## CHLRE_06g260950v5 – Uncharacterized protein in Chlamydomonas reinhardtii

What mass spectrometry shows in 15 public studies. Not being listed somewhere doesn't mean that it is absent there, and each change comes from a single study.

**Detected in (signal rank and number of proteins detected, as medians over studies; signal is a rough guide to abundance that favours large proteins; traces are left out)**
cultured cells	#1300 of 2700 (13 studies, middle half 1000 to 1700)

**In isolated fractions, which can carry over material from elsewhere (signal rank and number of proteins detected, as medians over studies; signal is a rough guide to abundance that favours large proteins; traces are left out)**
cultured cells, extracellular vesicles	#210 of 1400 (1 study)

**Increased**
Chlamydomonas reinhardtii cells grown photoautotrophically in TP medium (strains CC-124, CC-125 and CC-4375 IFT46::YFP); high light for 24 h vs normal light: 2.6-fold (n=12)